== RPL4 – Large ribosomal subunit protein uL4 in Equus caballus ==

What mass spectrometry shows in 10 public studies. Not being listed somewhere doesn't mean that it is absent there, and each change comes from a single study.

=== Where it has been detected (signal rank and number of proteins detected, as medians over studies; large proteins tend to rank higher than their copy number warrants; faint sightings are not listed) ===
• articular cartilage: #95 of 3000 (1 study)
• left ventricle: #410 of 4500 (1 study)
• endometrium: #290 of 2000 (1 study)
• right ventricle: #440 of 4600 (1 study)
• myofibroblasts: #460 of 3200 (1 study)
• yolk sac fluid: #230 of 660 (1 study)
• dental pulp: #270 of 880 (1 study)
• deep digital flexor tendon: #740 of 3900 (1 study)
• superficial digital flexor tendon: #900 of 4600 (1 study)
• common digital extensor tendon: #980 of 3800 (1 study)
• synovial fluid: #470 of 670 (1 study)
• right atrium: #1100 of 3900 (2 studies, 430 to 1900)
• left atrium: #1200 of 3100 (3 studies, 430 to 1700)

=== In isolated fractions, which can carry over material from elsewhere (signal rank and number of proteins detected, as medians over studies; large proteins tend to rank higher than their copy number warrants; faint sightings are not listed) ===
• myofibroblasts, culture medium: #170 of 610 (1 study)